== PG 22:4_22:6 ==

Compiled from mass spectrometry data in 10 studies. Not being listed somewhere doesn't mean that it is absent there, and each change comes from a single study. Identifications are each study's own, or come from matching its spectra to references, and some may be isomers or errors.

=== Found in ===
  basal ganglia (Mus musculus) — 2 studies
  cerebellum (Mus musculus) — 2 studies
  cerebral cortex (Mus musculus) — 2 studies
  hippocampus (Mus musculus) — 2 studies
  hypothalamus (Mus musculus) — 2 studies
  medulla (Mus musculus) — 2 studies
  midbrain (Mus musculus) — 2 studies
  olfactory bulb (Mus musculus) — 2 studies
  pons (Mus musculus) — 2 studies
  thalamus (Mus musculus) — 2 studies
  liver (Mus musculus) — 2 studies
  A549 cells (Homo sapiens) — 1 study
  A549 cells (Homo sapiens with Rickettsia parkeri) — 1 study
  RCC4 cells (Homo sapiens) — 1 study
  MCF10A cells (Homo sapiens) — 1 study
  retina (Mus musculus) — 1 study
  lung airways (Mus musculus) — 1 study
  heart (Mus musculus) — 1 study
  liver tumor (Mus musculus) — 1 study

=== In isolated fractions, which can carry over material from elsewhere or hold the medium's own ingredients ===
  heart, mitochondria (Mus musculus) — 1 study

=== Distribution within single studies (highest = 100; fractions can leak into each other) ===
  Mus musculus: hypothalamus 100, olfactory bulb 88, medulla 67, pons 60, down to cerebellum 23

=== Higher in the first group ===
  house dust mite sensitization vs saline, filtered air — microdissected lung airways of adult female BALB/c mice — 2.4x (n=8)
  house dust mite sensitization vs saline, filtered air — microdissected lung airways of adult male BALB/c mice — 1.7x (n=8)
  omega-6/omega-3 ratio 10:1 vs 1:1 supplementation, in wild-type cells — human MCF-10A mammary epithelial cells — 2.9x (n=5)
  omega-6/omega-3 ratio 10:1 vs 1:1 supplementation, in PIK3CA H1047R/+ cells — human MCF-10A mammary epithelial cells — 3.3x (n=5)

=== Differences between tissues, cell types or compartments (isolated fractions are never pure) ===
  cerebellum vs cerebral cortex, both 16 weeks old — Mus musculus — 2.4x lower (n=16)
  olfactory bulb vs cerebral cortex — brain regions of 92-week-old wild-type C57BL/6N mice — 2.5x higher (n=15)